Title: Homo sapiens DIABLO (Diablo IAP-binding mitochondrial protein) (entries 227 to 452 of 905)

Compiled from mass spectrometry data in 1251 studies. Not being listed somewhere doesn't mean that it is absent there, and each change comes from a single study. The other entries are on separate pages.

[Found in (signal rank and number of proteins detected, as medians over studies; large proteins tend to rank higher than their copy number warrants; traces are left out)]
- small airway; rank 940 of 2600 (1 study)
- A431/CCKBR cells; rank 1100 of 3500 (1 study)
- limbal epithelial stem cells; rank 1200 of 4100 (1 study)
- T cells; rank 1100 of 3700 (5 studies, 1000 to 2500)
- HAP1 cells; rank 1600 of 7000 (11 studies, middle half 1300 to 3000)
- cardiac organoids; rank 1300 of 5200 (2 studies, 1200 to 1500)
- Ramos cells; rank 1500 of 6600 (3 studies, 1100 to 1900)
- EA.hy926 cells; rank 1600 of 7900 (2 studies, 1000 to 2300)
- SK-N-SH cells (Homo sapiens with Japanese encephalitis virus); rank 1100 of 3200 (1 study)
- exocrine pancreas parenchyma; rank 1400 of 5900 (1 study)
- HepG2 cells; rank 1400 of 5800 (21 studies, middle half 1400 to 1800)
- SW1990 cells; rank 1600 of 7000 (1 study)
- liver spheroids; rank 1100 of 3600 (2 studies, 850 to 1400)
- valve interstitial cells; rank 1600 of 7600 (1 study)
- SiHa cells (Homo sapiens with Human papillomavirus type 16); rank 1200 of 3900 (1 study)
- SaOS-2 cells; rank 1600 of 7000 (1 study)
- SUM159PT cells; rank 1400 of 5600 (5 studies, 830 to 2700)
- colon mucosa; rank 1200 of 3700 (4 studies, 840 to 1200)
- HEK293 cells; rank 1500 of 6000 (44 studies, middle half 1000 to 1800)
- HEK293T cells; rank 1400 of 5500 (42 studies, middle half 1100 to 1700)
- CD34+ bone marrow cells; rank 1200 of 4100 (1 study)
- Kasumi-1 cells; rank 1300 of 4500 (3 studies, 730 to 2300)
- hepatocytes; rank 1100 of 3500 (7 studies, 890 to 1400)
- H441 cells; rank 1700 of 7600 (3 studies, 910 to 2400)
- melanoma tumor; rank 1000 of 2700 (1 study)
- induced pluripotent stem cells; rank 1600 of 7000 (16 studies, middle half 1400 to 2100)
- Caco-2 cells; rank 1300 of 4900 (6 studies, 540 to 2700)
- K562 cells; rank 1500 of 5900 (23 studies, middle half 1100 to 2000)
- colorectal tumor; rank 1200 of 4000 (5 studies, 950 to 1800)
- lung tumor; rank 1500 of 5700 (4 studies, 150 to 4000)
- LNCaP AI cells; rank 1600 of 6700 (1 study)
- LS1034 cells; rank 1700 of 7900 (1 study)
- kidney cortex; rank 1300 of 4600 (2 studies, 1100 to 1600)
- Jurkat cells; rank 1600 of 6500 (15 studies, middle half 1200 to 2500)
- pelvis bone marrow; rank 1400 of 5500 (1 study)
- thymus; rank 1100 of 3100 (1 study)
- Huh-7 Lunet cells; rank 1000 of 2700 (1 study)
- SeAx cells; rank 1200 of 3500 (1 study)
- soleus muscle; rank 1300 of 4700 (2 studies, 470 to 2200)
- macrophages; rank 1200 of 3900 (1 study)
- skull bone marrow; rank 1300 of 4300 (1 study)
- kidney tubular epithelial cells; rank 1900 of 9200 (1 study)
- SW1463 cells; rank 1800 of 8600 (1 study)
- MV4-11 cells; rank 1600 of 6700 (5 studies, 640 to 2600)
- medulloblastoma; rank 1700 of 7700 (2 studies, 1600 to 1800)
- UPMD2 cells; rank 1100 of 3200 (1 study)
- iPSC-derived myoblasts; rank 1500 of 5700 (1 study)
- A375 cells; rank 1500 of 6000 (13 studies, middle half 1200 to 2000)
- SK-MEL-2 cells; rank 1600 of 6600 (1 study)
- right atrial appendage; rank 1200 of 3900 (1 study)
- iPSC-derived midbrain progenitor cells; rank 1600 of 6700 (1 study)
- right atrium; rank 1400 of 5200 (2 studies, 1200 to 1600)
- testis; rank 1500 of 5700 (1 study)
- MCF10A cells; rank 1500 of 6000 (8 studies, middle half 1400 to 2000)
- HFF-1 cells (Homo sapiens with Human betaherpesvirus 5); rank 1400 of 5100 (1 study)
- cerebral organoids; rank 1500 of 5700 (8 studies, middle half 1200 to 1800)
- trophoblast stem cells; rank 1500 of 5200 (2 studies, 1000 to 1900)
- cultured cancer cells; rank 1900 of 8300 (1 study)
- cardiac endothelial cells; rank 1900 of 8400 (1 study)
- temporal cortex; rank 1500 of 5300 (1 study)
- MOLM-13 cells; rank 1600 of 5800 (3 studies, 680 to 2300)
- HT-29 cells; rank 1800 of 7500 (5 studies, 850 to 4700)
- gastric cancer cell lines; rank 1800 of 7500 (1 study)
- gingival fibroblasts (Homo sapiens with Human alphaherpesvirus 1); rank 1500 of 5200 (1 study)
- MD55A3 cells; rank 1800 of 7700 (1 study)
- lung adenocarcinoma cells; rank 1700 of 7100 (2 studies, 1500 to 2000)
- SK-OV-3 cells; rank 1400 of 4400 (4 studies, 770 to 1700)
- skin organoid epidermis; rank 1700 of 7100 (1 study)
- medulloblastoma tumor; rank 1900 of 8300 (1 study)
- cultured adipocytes; rank 1600 of 6000 (1 study)
- SK-N-SH cells (Homo sapiens with West Nile virus); rank 1200 of 3200 (1 study)
- lentoid bodies; rank 1900 of 8700 (1 study)
- alveolar type 2 epithelial cells; rank 1100 of 2600 (1 study)
- amniotic fluid cells; rank 1100 of 2700 (1 study)
- skeletal muscle fibers; rank 920 of 2000 (7 studies, 280 to 1100)
- liver endothelial cells; rank 1900 of 8400 (1 study)
- SW620 cells; rank 1700 of 6500 (5 studies, 360 to 2700)
- MCF7 cells; rank 1400 of 4600 (30 studies, middle half 1100 to 2000)
- bone marrow; rank 1300 of 3800 (2 studies, 800 to 1800)
- liver; rank 1400 of 4700 (20 studies, middle half 1200 to 1600)
- OV81.2 cells; rank 1800 of 7200 (1 study)
- aortic endothelial cells; rank 1600 of 6100 (2 studies, 1300 to 2000)
- exocrine pancreas; rank 1600 of 5800 (2 studies, 1500 to 1700)
- A549-ACE2 cells (Homo sapiens with Severe acute respiratory syndrome-related coronavirus); rank 1600 of 5700 (1 study)
- neuroepithelial stem cells; rank 1200 of 3200 (1 study)
- T-ALL cells; rank 1800 of 7500 (1 study)
- monocyte-derived macrophages; rank 1400 of 4300 (9 studies, middle half 1300 to 1600)
- KM12 cells; rank 1600 of 5500 (2 studies, 1400 to 1700)
- UM-UC-3 cells; rank 1500 of 5200 (1 study)
- bone marrow mesenchymal stromal cells; rank 1500 of 4800 (2 studies, 960 to 2000)
- SK-N-BE(2)-C cells; rank 1500 of 4700 (1 study)
- stem cell-derived islets; rank 1500 of 4700 (1 study)
- IGROV1 cells; rank 1600 of 5200 (1 study)
- AsPC-1 cells; rank 1400 of 4000 (3 studies, 1300 to 1400)
- type 1 skeletal muscle fibers; rank 940 of 1900 (1 study)
- glioblastoma cells; rank 1800 of 6800 (4 studies, 950 to 2900)
- esophagus; rank 1700 of 5800 (3 studies, 1400 to 3500)
- HCT116 cells; rank 1500 of 5100 (32 studies, middle half 1200 to 2000)
- QBI-293 cells; rank 1800 of 7000 (1 study)
- ileum; rank 1300 of 3500 (1 study)
- anus; rank 1100 of 2600 (1 study)
- Capan-2 cells; rank 1500 of 4900 (1 study)
- SW480 and SW620 cells; rank 1300 of 3700 (1 study)
- A431 cells; rank 1700 of 6200 (4 studies, 1400 to 4300)
- pelvis; rank 1600 of 5400 (1 study)
- EGI-1 cells; rank 1700 of 5800 (1 study)
- ACHN cells; rank 1300 of 3400 (1 study)
- A549-ACE2 cells (Homo sapiens with Severe acute respiratory syndrome coronavirus 2); rank 1700 of 5700 (3 studies, 1500 to 2800)
- microglia; rank 1900 of 7200 (1 study)
- MUTZ-3 cells; rank 1400 of 4200 (1 study)
- iPSC-derived retinal pigment epithelium; rank 1900 of 7600 (1 study)
- NB1 cells; rank 2000 of 8300 (2 studies, 1200 to 2900)
- proximal tubular epithelial cells; rank 1800 of 6400 (1 study)
- 2102Ep cells; rank 1300 of 3200 (1 study)
- H1688 cells; rank 1000 of 2200 (1 study)
- induced neurons; rank 1700 of 5900 (5 studies, 740 to 2300)
- pancreatic tumor; rank 1100 of 2600 (3 studies, 1000 to 2600)
- glioma stem cells; rank 1900 of 7000 (3 studies, 1100 to 1900)
- OECM-1 cells; rank 1800 of 6700 (1 study)
- KARPAS-45 cells; rank 1300 of 3400 (1 study)
- pluripotent stem cell-derived neurons; rank 1400 of 4100 (1 study)
- CuFi-5 cells; rank 1400 of 3700 (1 study)
- NIH:OVCAR-3 cells; rank 1600 of 4900 (1 study)
- A549 cells (Homo sapiens with Severe acute respiratory syndrome coronavirus 2); rank 1500 of 4500 (3 studies, 1200 to 1700)
- blood platelets; rank 1300 of 3200 (3 studies, 890 to 1900)
- SUP-T1 cells; rank 1200 of 2700 (2 studies, 1000 to 1300)
- synovial fibroblasts; rank 1400 of 4100 (2 studies, 890 to 2000)
- A549-ACE2 cells; rank 1700 of 5700 (3 studies, 1600 to 2800)
- RPMI-8226 cells; rank 1800 of 6200 (2 studies, 1400 to 2100)
- HaCaT cells; rank 1600 of 4900 (6 studies, 1200 to 2200)
- U2OS cells; rank 1600 of 5000 (19 studies, middle half 1200 to 2400)
- pancreatic tumor epithelium; rank 1300 of 3200 (1 study)
- MelJuSo cells; rank 1600 of 5000 (2 studies, 710 to 2500)
- aortic smooth muscle cells; rank 1600 of 5300 (1 study)
- K029A cells; rank 1900 of 6600 (1 study)
- HMEC-1 cells; rank 1300 of 3300 (1 study)
- bile duct; rank 1600 of 4600 (1 study)
- THP-1 cells; rank 1600 of 5000 (14 studies, middle half 1400 to 1900)
- breast; rank 1800 of 5900 (3 studies, 1500 to 2800)
- 451Lu cells; rank 1400 of 4000 (1 study)
- T24 cells; rank 1500 of 4400 (4 studies, 1100 to 3300)
- blood outgrowth endothelial cells; rank 2100 of 8300 (1 study)
- RKO cells; rank 1700 of 5600 (8 studies, middle half 1500 to 3300)
- differentiated SH-SY5Y cells; rank 840 of 1300 (1 study)
- HFF-1 cells; rank 1700 of 5400 (3 studies, 880 to 1700)
- ECRF24 cells; rank 1300 of 3300 (1 study)
- CD34+ hematopoietic stem/progenitor cells; rank 2000 of 7000 (1 study)
- tumor pericytes; rank 1700 of 5600 (1 study)
- stem cell-derived cardiomyocyte aggregates; rank 1500 of 4000 (1 study)
- skull; rank 1500 of 4200 (2 studies, 1100 to 2000)
- HPB-ALL cells; rank 1300 of 3200 (1 study)
- CCRF-CEM cells; rank 1400 of 3600 (1 study)
- ChiPS4 cells; rank 1500 of 3900 (1 study)
- Calu-3 cells; rank 2000 of 7400 (2 studies, 1900 to 2100)
- MIA PaCa-2 cells; rank 1700 of 5200 (10 studies, middle half 1200 to 2400)
- medulla oblongata; rank 1300 of 2900 (1 study)
- coronary artery endothelial cells; rank 1500 of 3900 (4 studies, 880 to 1800)
- P12-ICHIKAWA cells; rank 1400 of 3300 (1 study)
- LOUCY cells; rank 1400 of 3600 (1 study)
- stratum corneum; rank 1400 of 3500 (1 study)
- KGN cells; rank 1500 of 4100 (3 studies, 1400 to 1700)
- WM239A cells; rank 2000 of 7200 (1 study)
- BE(2)-C cells; rank 1800 of 5400 (2 studies, 1300 to 2200)
- LN-18 cells; rank 1100 of 2300 (1 study)
- NLF cells; rank 1400 of 3600 (1 study)
- lung endothelial cells; rank 2200 of 8500 (1 study)
- urinary bladder; rank 1600 of 4600 (1 study)
- brain endothelial cells; rank 2200 of 8500 (1 study)
- bronchial epithelial cells (Homo sapiens with Severe acute respiratory syndrome-related coronavirus); rank 1800 of 5400 (1 study)
- 293T cells; rank 1800 of 5400 (2 studies, 1200 to 2300)
- ALL-SIL cells; rank 1400 of 3300 (1 study)
- brain organoids (Homo sapiens with Oropouche virus); rank 1700 of 5200 (1 study)
- kidney tubules; rank 1700 of 5000 (1 study)
- NB4 cells; rank 1700 of 4900 (2 studies, 1200 to 2200)
- colon; rank 1600 of 4300 (6 studies, 1000 to 3000)
- Huh7 cells (Homo sapiens with Severe acute respiratory syndrome coronavirus 2); rank 1900 of 5900 (2 studies, 1800 to 1900)
- CD8+ T cells; rank 1300 of 2800 (2 studies, 1200 to 1400)
- bronchial epithelial cells (Homo sapiens with Severe acute respiratory syndrome coronavirus 2); rank 1800 of 5400 (1 study)
- colon cancer cells; rank 1900 of 6100 (1 study)
- pancreatic stroma; rank 1800 of 5300 (1 study)
- pericytes (Homo sapiens with Human immunodeficiency virus 1 with Severe acute respiratory syndrome coronavirus 2); rank 2000 of 6500 (1 study)
- pancreatic ductal adenocarcinoma xenograft (Homo sapiens with Mus musculus); rank 1300 of 2800 (1 study)
- HK-2 cells (Homo sapiens with Severe acute respiratory syndrome coronavirus 2); rank 1600 of 4300 (1 study)
- astrocytes (Homo sapiens with Severe acute respiratory syndrome coronavirus 2); rank 1800 of 5600 (1 study)
- H1792 cells; rank 1300 of 2900 (1 study)
- A1847 cells; rank 1600 of 4400 (1 study)
- HSB-2 cells; rank 1400 of 3300 (1 study)
- UPMM3 cells; rank 1400 of 3200 (1 study)
- SU.86.86 cells; rank 2200 of 7900 (1 study)
- mature monocyte-derived dendritic cells (Homo sapiens with human herpesvirus 1); rank 1500 of 3800 (1 study)
- mature monocyte-derived dendritic cells; rank 1500 of 3800 (1 study)
- MDA-MB-231 cells; rank 1600 of 4300 (30 studies, middle half 1300 to 2300)
- myoblasts (Homo sapiens with Zika virus); rank 1400 of 3300 (1 study)
- oral squamous cell carcinoma; rank 1700 of 4600 (1 study)
- ML-2 cells; rank 1900 of 5800 (1 study)
- SNU-423 cells; rank 2000 of 6600 (1 study)
- OE33 cells; rank 1800 of 5500 (1 study)
- cortical organoids; rank 1700 of 4900 (4 studies, 910 to 2000)
- MCF7 and T47D cells; rank 2100 of 7400 (1 study)
- thyroid; rank 1100 of 2100 (2 studies, 1000 to 1200)
- Hep3B2.1-7 cells; rank 2000 of 6600 (1 study)
- intestinal organoid monolayers (Homo sapiens with microbial community); rank 2000 of 6300 (1 study)
- intestine; rank 1200 of 2400 (2 studies)
- brown adipocytes; rank 1400 of 3100 (1 study)
- prostate cancer cells; rank 2300 of 8400 (2 studies, 1800 to 2700)
- NCI-H292 cells; rank 1100 of 2000 (1 study)
- nasal epithelium ALI culture (Homo sapiens with Severe acute respiratory syndrome coronavirus 2); rank 1600 of 4300 (1 study)
- WPMY-1 cells; rank 1400 of 3100 (1 study)
- fibroblasts (Homo sapiens with Human betaherpesvirus 5); rank 2100 of 6900 (1 study)
- OE19 cells; rank 1400 of 3200 (1 study)
- metastatic tumor; rank 1100 of 2100 (1 study)
- AC16 cells (Homo sapiens with Severe acute respiratory syndrome coronavirus 2); rank 1700 of 4400 (1 study)
- meningioma; rank 1200 of 2100 (1 study)
- monocyte-derived mature dendritic cells (Homo sapiens with Human alphaherpesvirus 1); rank 1600 of 3900 (1 study)
- dentate gyrus; rank 1800 of 4900 (1 study)
- high-grade glioma; rank 1500 of 3500 (2 studies, 1200 to 1800)
- foreskin fibroblasts; rank 1400 of 3000 (3 studies, 790 to 3600)
- cancer cell lines; rank 2100 of 6900 (2 studies, 1200 to 3000)
- podocytes; rank 1200 of 2400 (1 study)
- HEL92.1.7 cells; rank 1900 of 5800 (1 study)
- tumor interstitial fluid; rank 1200 of 2200 (1 study)
- mature monocyte-derived dendritic cells (Homo sapiens with human herpesvirus 2); rank 1600 of 3800 (1 study)
- type 2 skeletal muscle fibers; rank 1100 of 1900 (1 study)
- nasal mucosa; rank 1600 of 4000 (1 study)
- brain microvascular endothelial cells; rank 1800 of 4900 (5 studies, 1000 to 2000)
- pericytes (Homo sapiens with Severe acute respiratory syndrome coronavirus 2); rank 2100 of 6500 (1 study)